**Drosophila melanogaster Lysine ketoglutarate reductase/saccharopine dehydrogenase, isoform A (LKR)**

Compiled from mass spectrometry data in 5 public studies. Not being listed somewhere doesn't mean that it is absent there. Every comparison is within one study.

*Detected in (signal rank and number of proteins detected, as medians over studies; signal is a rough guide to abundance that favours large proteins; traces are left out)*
S2R+ cells  rank 210 of 4200 (1 study)
whole body  rank 1000 of 3100 (1 study)
head  rank 1700 of 5300 (1 study)

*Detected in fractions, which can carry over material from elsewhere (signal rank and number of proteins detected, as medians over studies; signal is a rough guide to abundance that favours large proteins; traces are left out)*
L2-4 cells, membranes  rank 430 of 3900 (1 study)
S2 cells, lipid droplets  rank 490 of 4100 (1 study)
L2-4 cells, soluble nuclear extract  rank 720 of 3800 (1 study)
L2-4 cells, final pellet  rank 790 of 3300 (1 study)
L2-4 cells, cytoplasm  rank 940 of 3300 (1 study)
L2-4 cells, chromatin  rank 970 of 3400 (1 study)

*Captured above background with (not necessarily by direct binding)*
Myc-GFP-Hakai long pull-down vs Myc-GFP alone — GFP-trap pull-downs from Drosophila S2R+ cells — quantified only in Hakai long (n=2)
Myc-GFP-Hakai short pull-down vs Myc-GFP alone — GFP-trap pull-downs from Drosophila S2R+ cells — quantified only in Hakai short (n=2)